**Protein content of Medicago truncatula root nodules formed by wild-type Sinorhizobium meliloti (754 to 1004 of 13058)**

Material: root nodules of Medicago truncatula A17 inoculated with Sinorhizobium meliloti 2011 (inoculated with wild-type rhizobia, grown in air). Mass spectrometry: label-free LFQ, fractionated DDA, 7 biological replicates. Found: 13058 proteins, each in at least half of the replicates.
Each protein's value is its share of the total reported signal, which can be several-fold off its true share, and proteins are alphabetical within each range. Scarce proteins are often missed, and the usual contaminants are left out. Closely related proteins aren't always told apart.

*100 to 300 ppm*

| gene or accession | protein name | matched species |
| --- | --- | --- |
| 11405937 | Lissencephaly type-1-like homology motif | Medicago truncatula |
| 11406067 | Nodule-specific Glycine Rich Peptide | Medicago truncatula |
| 11406524 | Putative inorganic diphosphatase | Medicago truncatula |
| 11406536 | Protein TIC110 | Medicago truncatula |
| 11406801 | Translation elongation factor EF-2 subunit | Medicago truncatula |
| 11407595 | Eukaryotic translation initiation factor 3 subunit G | Medicago truncatula |
| 11407606 | Aspartic proteinase nepenthesin-like protein | Medicago truncatula |
| 11408201 | Eukaryotic translation initiation factor 3 subunit F | Medicago truncatula |
| 11408591 | Transmembrane protein, putative | Medicago truncatula |
| 11410362 | Eukaryotic translation initiation factor 2 alpha | Medicago truncatula |
| 11410447 | NADH dehydrogenase [ubiquinone] iron-sulfur protein 4, mitochondrial | Medicago truncatula |
| 11411098 | Proliferation-associated 2G4-like protein | Medicago truncatula |
| 11411314 | 26S proteasome regulatory particle non-ATPase subunit 8 | Medicago truncatula |
| 11411777 | Thioredoxin | Medicago truncatula |
| 11412443 | Obg-like ATPase 1 | Medicago truncatula |
| 11412498 | Alpha-L-arabinofuranosidase/beta-D-xylosidase | Medicago truncatula |
| 11413046 | Dirigent protein | Medicago truncatula |
| 11413411 | Cytochrome C oxidase | Medicago truncatula |
| 11414263 | Papain family cysteine protease | Medicago truncatula |
| 11414560 | 60S ribosomal protein L13a-4 | Medicago truncatula |
| 11414786 | Histone-lysine N-methyltransferase | Medicago truncatula |
| 11415271 | UDP-glucose 6-dehydrogenase | Medicago truncatula |
| 11415364 | Eukaryotic-type carbonic anhydrase | Medicago truncatula |
| 11415814 | Isopentenyl-diphosphate delta-isomerase | Medicago truncatula |
| 11417397 | Nascent proteinassociated complex alpha chain | Medicago truncatula |
| 11417476 | Glucan endo-1,3-beta-glucosidase | Medicago truncatula |
| 11417478 | RAB GTPase-like protein A1D | Medicago truncatula |
| 11417779 | GroEL-like chaperone, ATPase | Medicago truncatula |
| 11418019 | Putative T-complex protein 1, alpha subunit | Medicago truncatula |
| 11419025 | Transmembrane protein, putative | Medicago truncatula |
| 11419138 | Argininosuccinate synthase | Medicago truncatula |
| 11419187 | Polyadenylate-binding protein | Medicago truncatula |
| 11419834 | 3-dehydroquinate synthase | Medicago truncatula |
| 11420132 | Putative UDP-glucuronate decarboxylase | Medicago truncatula |
| 11420535 | Malate dehydrogenase | Medicago truncatula |
| 11420971 | Coatomer subunit delta | Medicago truncatula |
| 11421535 | Putative translocon-associated protein (TRAP), alpha subunit | Medicago truncatula |
| 11421620 | Clathrin light chain | Medicago truncatula |
| 11421742 | Calmodulin-like protein 5 | Medicago truncatula |
| 11421836 | Porin/voltage-dependent anion-selective channel protein | Medicago truncatula |
| 11423565 | Transmembrane 9 superfamily member | Medicago truncatula |
| 11424024 | Protein transporter Sec61 subunit gamma-like protein | Medicago truncatula |
| 11425223 | S-(hydroxymethyl)glutathione dehydrogenase | Medicago truncatula |
| 11425298 | Coproporphyrinogen III oxidase | Medicago truncatula |
| 11425675 | 26S proteasome non-ATPase regulatory subunit-like protein | Medicago truncatula |
| 11426343 | Lipid transfer protein | Medicago truncatula |
| 11426408 | Seryl-tRNA synthetase/serine-tRNA ligase | Medicago truncatula |
| 11427248 | Peroxidase | Medicago truncatula |
| 11428803 | Chaperone ClpB, putative | Medicago truncatula |
| 11428913 | Chitinase / Hevein / PR-4 / Wheatwin2 | Medicago truncatula |
| 11429298 | NADH dehydrogenase [ubiquinone] flavoprotein 1, mitochondrial | Medicago truncatula |
| 11430124 | Pyridoxal kinase | Medicago truncatula |
| 11431125 | Processing peptidase | Medicago truncatula |
| 11431754 | Epoxide hydrolase | Medicago truncatula |
| 11432262 | Superoxide dismutase | Medicago truncatula |
| 11432446 | Ubiquitin-fold modifier 1 | Medicago truncatula |
| 11432729 | Aldo/keto reductase family oxidoreductase | Medicago truncatula |
| 11432745 | Tubulin alpha chain | Medicago truncatula |
| 11433466 | Putative cytochrome b-c1 complex subunit 9 | Medicago truncatula |
| 11433504 | NAD(P)-binding rossmann-fold protein | Medicago truncatula |
| 11434404 | Homoserine kinase | Medicago truncatula |
| 11434951 | ADP-ribosylation factor-like protein A1D | Medicago truncatula |
| 11435275 | Cytoplasmic C-1-tetrahydrofolate synthase | Medicago truncatula |
| 11435338 | Transmembrane protein, putative | Medicago truncatula |
| 11435919 | NADH-cytochrome b5 reductase | Medicago truncatula |
| 11436390 | Cathepsin B-like cysteine protease | Medicago truncatula |
| 11437567 | Microsomal signal peptidase 12 kDa protein | Medicago truncatula |
| 11438158 | Methylthioribose-1-phosphate isomerase | Medicago truncatula |
| 11438455 | ATP-dependent Clp protease ATP-binding subunit | Medicago truncatula |
| 11438579 | ATP-dependent 6-phosphofructokinase | Medicago truncatula |
| 11439557 | Cytosol aminopeptidase family protein | Medicago truncatula |
| 11440741 | Chalcone-flavonone isomerase family protein | Medicago truncatula |
| 11440744 | Formate-tetrahydrofolate ligase | Medicago truncatula |
| 11442175 | Biotin carboxylase | Medicago truncatula |
| 11442193 | Cobalamin-independent methionine synthase | Medicago truncatula |
| 11442908 | Aldo/keto reductase | Medicago truncatula |
| 11443216 | Fiber protein Fb15 | Medicago truncatula |
| 11443228 | L-ascorbate peroxidase | Medicago truncatula |
| 11443257 | Beta-adaptin-like protein | Medicago truncatula |
| 11443646 | Putative translocon-associated protein (TRAP), alpha subunit | Medicago truncatula |
| 11444046 | Endoplasmic reticulum transmembrane protein | Medicago truncatula |
| 11445143 | 30S ribosomal protein S9P | Medicago truncatula |
| 11445274 | 60S ribosomal L6-like protein | Medicago truncatula |
| 11445434 | ATP-dependent Clp protease proteolytic subunit | Medicago truncatula |
| 11445777 | Eukaryotic translation initiation factor 3 subunit K | Medicago truncatula |
| 11445901 | Pyrophosphate--fructose 6-phosphate 1-phosphotransferase subunit beta | Medicago truncatula |
| 11446007 | NADH dehydrogenase [ubiquinone] 1 alpha subcomplex subunit 6 | Medicago truncatula |
| 11446939 | Caffeoyl-CoA 3-O-methyltransferase | Medicago truncatula |
| 25480792 | Annexin | Medicago truncatula |
| 25481145 | Alpha/beta hydrolase family protein | Medicago truncatula |
| 25482115 | Outer envelope pore protein 24 | Medicago truncatula |
| 25483109 | 3-ketoacyl-CoA thiolase 2, peroxisomal-like protein | Medicago truncatula |
| 25483217 | Leghemoglobin Lb120-1 | Medicago truncatula |
| 25483818 | Eukaryotic-type carbonic anhydrase | Medicago truncatula |
| 25484875 | Legume lectin beta domain protein | Medicago truncatula |
| 25484951 | Elongation factor 1-alpha | Medicago truncatula |
| 25485317 | Cytoplasmic-like arginine-tRNA ligase | Medicago truncatula |
| 25485511 | Ubiquitin receptor RAD23 | Medicago truncatula |
| 25485590 | Proteasome subunit alpha type | Medicago truncatula |
| 25485793 | Fungal proteinase A, aspartic proteinase superfamily protein | Medicago truncatula |
| 25486106 | Aluminum induced protein with YGL and LRDR motif protein | Medicago truncatula |
| 25486173 | Lactoylglutathione lyase | Medicago truncatula |
| 25487039 | Glutathione S-transferase 3 | Medicago truncatula |
| 25487252 | Class I glutamine amidotransferase superfamily protein | Medicago truncatula |
| 25487683 | Early nodulin-like protein | Medicago truncatula |
| 25489145 | Putative gamma class glutathione transferase EF1Bgamma3 | Medicago truncatula |
| 25489481 | Phosphate-responsive 1 family protein | Medicago truncatula |
| 25489582 | Eukaryotic translation initiation factor 2c, putative | Medicago truncatula |
| 25490098 | Eukaryotic translation initiation factor 3 subunit L | Medicago truncatula |
| 25490202 | Gamma carbonic anhydrase-like protein | Medicago truncatula |
| 25490207 | Glucose-1-phosphate adenylyltransferase | Medicago truncatula |
| 25490285 | Multi-copper oxidase-like protein | Medicago truncatula |
| 25490591 | Glutathione S-transferase | Medicago truncatula |
| 25491350 | ADP,ATP carrier protein | Medicago truncatula |
| 25491374 | Aspartate aminotransferase | Medicago truncatula |
| 25491540 | Copper transporter | Medicago truncatula |
| 25491863 | Calmodulin-binding protein, putative | Medicago truncatula |
| 25492154 | Dienelactone hydrolase family protein | Medicago truncatula |
| 25492671 | PfkB family carbohydrate kinase | Medicago truncatula |
| 25492826 | 60S ribosomal protein L7a | Medicago truncatula |
| 25492834 | Delta(24)-sterol reductase-like protein | Medicago truncatula |
| 25492872 | Sulfite reductase [ferredoxin] | Medicago truncatula |
| 25493371 | Tubulin beta chain | Medicago truncatula |
| 25493803 | Plasma membrane ATPase | Medicago truncatula |
| 25493896 | Uncharacterized protein | Medicago truncatula |
| 25494678 | 2OG-Fe(II) oxygenase family oxidoreductase | Medicago truncatula |
| 25495758 | Proteasome subunit alpha type | Medicago truncatula |
| 25496201 | Oxidoreductase family, NAD-binding rossmann fold protein | Medicago truncatula |
| 25496642 | Annexin | Medicago truncatula |
| 25499738 | Eukaryotic aspartyl protease family protein | Medicago truncatula |
| 25499807 | Glycyl-tRNA synthetase/glycine-tRNA ligase | Medicago truncatula |
| 25500915 | Carboxy-terminal region remorin | Medicago truncatula |
| 25501741 | 60S ribosomal protein L17A | Medicago truncatula |
| 25501877 | RAB GTPase-like protein A1D | Medicago truncatula |
| 25502197 | Dynamin-like protein 1E | Medicago truncatula |
| 25502229 | Importin subunit beta-like protein | Medicago truncatula |
| 25502259 | ATP synthase G subunit family protein | Medicago truncatula |
| 25502442 | ICE-like protease (Caspase) p20 domain protein | Medicago truncatula |
| A0A072TQN5 | Phosphatase 2C family protein | Medicago truncatula |
| A0A072UFI3 | Glycerophosphoryl diester phosphodiesterase family protein | Medicago truncatula |
| A0A072UGE1 | Ubiquitin-conjugating enzyme E2 | Medicago truncatula |
| A0A072UIS3 | Ferrochelatase | Medicago truncatula |
| A0A072UPN1 | Triose phosphate/phosphate translocator | Medicago truncatula |
| A0A072UZJ4 | Purple acid phosphatase | Medicago truncatula |
| A0A072V3A8 | Catalase | Medicago truncatula |
| A0A072V3N8 | T-complex protein 1 subunit delta | Medicago truncatula |
| A0A072V5A8 | Polyadenylate-binding protein RBP47B | Medicago truncatula |
| A2Q199 | Chaperone DnaK | Medicago truncatula |
| accD | putative acetyl-coenzyme A carboxylase carboxyl transferase subunit beta protein | Sinorhizobium meliloti |
| acpXL | Acyl carrier protein,involved in the transfer of long hydroxylated fatty acids to lipid A | Sinorhizobium meliloti |
| AHC2 | Adenosylhomocysteinase | Medicago truncatula |
| argH1 | putative argininosuccinate lyase asal protein | Sinorhizobium meliloti |
| argS | putative arginyl-tRNA synthetase (arginine--tRNA ligase) | Sinorhizobium meliloti |
| aroA | Putative 3-phosphoshikimate 1-carboxyvinyltransferase | Sinorhizobium meliloti |
| B7FGF1 | Ribosomal protein L37 | Medicago truncatula |
| B7FNB3 | Putative aminoacyltransferase, E1 ubiquitin-activating enzyme | Medicago truncatula |
| cbbA2 | Putative fructose-bisphosphate aldolase | Sinorhizobium meliloti |
| clpA | putative ATP-dependent CLP protease ATP-binding subunit | Sinorhizobium meliloti |
| cope1 | Coatomer subunit epsilon | Medicago truncatula |
| cycF | putative Cytochrome c556 | Sinorhizobium meliloti |
| dapD | Probable 2,3,4, 5-tetrahydropyridine-2-carboxylateN-succinyltransferase | Sinorhizobium meliloti |
| efp | putative elongation factor P | Sinorhizobium meliloti |
| engA | Putative GTP-binding protein | Sinorhizobium meliloti |
| fabG | putative 3-oxoacyl-acyl-carrier protein reductase | Sinorhizobium meliloti |
| fixN2 | FixN2 cytochrome c oxidase subunit I | Sinorhizobium meliloti |
| fumC | putative fumarate hydratase class II | Sinorhizobium meliloti |
| G7IAC6 | Uncharacterized protein | Medicago truncatula |
| G7IEZ6 | Chalcone-flavonone isomerase family protein | Medicago truncatula |
| G7II91 | NADH-ubiquinone oxidoreductase 24 kDa subunit, putative | Medicago truncatula |
| G7IIL4 | Nucleosome assembly protein | Medicago truncatula |
| G7IM41 | Phloem filament protein PP1 | Medicago truncatula |
| G7IMZ7 | Lysine--tRNA ligase | Medicago truncatula |
| G7IRB5 | Proton pump interactor, putative | Medicago truncatula |
| G7ITG5 | Pathogenesis-like protein | Medicago truncatula |
| G7J2W4 | Myosin heavy chain-like protein | Medicago truncatula |
| G7J5U6 | 26S proteasome non-ATPase regulatory subunit 3 | Medicago truncatula |
| G7J9V5 | Putative glycosyltransferase 39 | Medicago truncatula |
| G7JTE4 | Aldo/keto reductase family oxidoreductase | Medicago truncatula |
| G7JUT0 | UDP-glucuronic acid decarboxylase | Medicago truncatula |
| G7K076 | ATP-citrate synthase alpha chain protein | Medicago truncatula |
| G7KAK9 | Long-chain fatty acyl CoA ligase | Medicago truncatula |
| G7KER8 | 3-hydroxy-3-methylglutaryl coenzyme A synthase | Medicago truncatula |
| G7KPN3 | Glutamate dehydrogenase | Medicago truncatula |
| G7L3I2 | NAD(P)-binding rossmann-fold protein | Medicago truncatula |
| G7L8Y6 | Cytosolic aldehyde dehydrogenase RF2C | Medicago truncatula |
| G7LFT6 | Putative succinate-semialdehyde dehydrogenase (Acetylating) | Medicago truncatula |
| guaB | putative inosine-5-monophosphate dehydrogenase | Sinorhizobium meliloti |
| hflK | Putative membrane bound protease | Sinorhizobium meliloti |
| His1 | Histone H1 | Medicago truncatula |
| hss | putative homospermidine synthase | Sinorhizobium meliloti |
| I3SGW1 | Lipid transfer protein | Medicago truncatula |
| I3SQE3 | Peroxiredoxin | Medicago truncatula |
| I3SZA0 | Histone deacetylase 2a, putative | Medicago truncatula |
| I3T0Y2 | Glutathione S-transferase tau | Medicago truncatula |
| I3TAF1 | 60S ribosomal L28-like protein | Medicago truncatula |
| ID:35918872 | hypothetical protein | Sinorhizobium meliloti |
| ID:35937230 | Peroxidase | Sinorhizobium meliloti |
| ID:35965563 | hypothetical protein | Sinorhizobium meliloti |
| ID:35966471 | hypothetical protein | Sinorhizobium meliloti |
| ID:35966522 | hypothetical protein | Sinorhizobium meliloti |
| ID:35966774 | putative signal peptide protein | Sinorhizobium meliloti |
| ID:35967569 | hypothetical protein | Sinorhizobium meliloti |
| ID:35967892 | Methyltransferase | Sinorhizobium meliloti |
| ID:35967948 | putative transmembrane protein | Sinorhizobium meliloti |
| ID:35968336 | hypothetical protein | Sinorhizobium meliloti |
| ID:35968869 | hypothetical protein | Sinorhizobium meliloti |
| ID:35969023 | hypothetical protein | Sinorhizobium meliloti |
| ID:35973357 | Putative ATP-dependent RNA helicase | Sinorhizobium meliloti |
| ilvC | Ketol-acid reductoisomerase | Sinorhizobium meliloti |
| lepA | putative GTP-binding protein membrane | Sinorhizobium meliloti |
| leuC | putative 3-isopropylmalate dehydratase large subunit | Sinorhizobium meliloti |
| MTR_0337s0030 | Nodule Cysteine-Rich (NCR) secreted peptide | Medicago truncatula |
| MTR_1g030820 | Polyketide cyclase/dehydrase and lipid transporter | Medicago truncatula |
| MTR_2g005610 | Eukaryotic translation initiation factor 3 subunit C | Medicago truncatula |
| MTR_2g008070 | Cytochrome B-c1 complex subunit 6 | Medicago truncatula |
| MTR_2g028790 | Putative Longin-like domain-containing protein | Medicago truncatula |
| MTR_2g062600 | Non-specific lipid-transfer protein | Medicago truncatula |
| MTR_2g069440 | Eukaryotic translation initiation factor 2 EIF2-gamma-II | Medicago truncatula |
| MTR_4g011600 | Putative molybdate transporter 1/2 | Medicago truncatula |
| MTR_4g063080 | ATP synthase 6 kDa subunit | Medicago truncatula |
| MTR_4g076030 | Uro-adherence factor A, putative | Medicago truncatula |
| MTR_4g078200 | Prohibitin | Medicago truncatula |
| MTR_4g083150 | Putative nucleotide-binding alpha-beta plait domain, nuclear transport factor 2, NTF2-like protein | Medicago truncatula |
| MTR_4g083330 | Pyruvate kinase | Medicago truncatula |
| MTR_4g083490 | Putative Longin-like domain-containing protein | Medicago truncatula |
| MTR_5g087870 | Eukaryotic translation initiation factor 2c, putative | Medicago truncatula |
| MTR_6g060570 | Phosphopyruvate hydratase | Medicago truncatula |
| MTR_7g085240 | Ricin-type beta-trefoil lectin domain protein | Medicago truncatula |
| MTR_7g118060 | 60S acidic ribosomal protein | Medicago truncatula |
| MTR_8g010570 | NADH dehydrogenase [ubiquinone] iron-sulfur protein | Medicago truncatula |
| MTR_8g098525 | Peptidase M1 family aminopeptidase N | Medicago truncatula |
| MTR_8g102330 | Profilin | Medicago truncatula |
| nusA | putative N utilization substance protein A | Sinorhizobium meliloti |
| pal | Peptidoglycan-associated lipoprotein | Sinorhizobium meliloti |
| plsX | Putative fatty acid/phospholipid synthesis protein | Sinorhizobium meliloti |
| ppiD | Putative peptidyl-prolyl cis-trans isomerase | Sinorhizobium meliloti |
| purA | putative adenylosuccinate synthetase IMP--aspartate ligase | Sinorhizobium meliloti |
| purH | putative bifunctional protein | Sinorhizobium meliloti |
| putA | Bifunctional: proline dehydrogenase and delta-1-pyrroline-5-carboxylate dehydrogenase | Sinorhizobium meliloti |
| pyrH | putative uridylate kinase | Sinorhizobium meliloti |
| Q2HSC5 | Pathogen-related protein, related | Medicago truncatula |
| recA | DNA strand exchange and recombination protein | Sinorhizobium meliloti |
| ribB | putative 3,4-dihydroxy-2-butanone 4-phosphate synthase | Sinorhizobium meliloti |
| rpoH1 | RNA polymerase sigma factor (Sigma-32) | Sinorhizobium meliloti |
| rpsR | Putative 30S ribosomal protein S18 | Sinorhizobium meliloti |
| secY | Preprotein translocase subunit SecY | Sinorhizobium meliloti |
| SEO-F3 | Putative sieve element occlusion | Medicago truncatula |
| serA | Putative D-3-phosphoglycerate dehydrogenase | Sinorhizobium meliloti |
| trxA | putative thioredoxin protein | Sinorhizobium meliloti |
| tyrS | putative tyrosyl-tRNA synthetase | Sinorhizobium meliloti |
| valS | putative valyl-tRNA synthetase (valine--tRNA ligase) | Sinorhizobium meliloti |